A0A0D9S9C5 Protein S100, Chlorocebus sabaeus

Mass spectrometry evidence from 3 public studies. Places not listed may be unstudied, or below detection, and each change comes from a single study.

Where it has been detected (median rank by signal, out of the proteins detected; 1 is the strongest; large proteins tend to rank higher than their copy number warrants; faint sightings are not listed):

* Vero E6 cells | #390 of 5100 (2 studies, 270 to 510)
* Vero E6 cells (Chlorocebus sabaeus with Severe acute respiratory syndrome coronavirus 2) | #410 of 5200 (2 studies, 350 to 480)
* COS-7 cells | #520 of 7900 (1 study)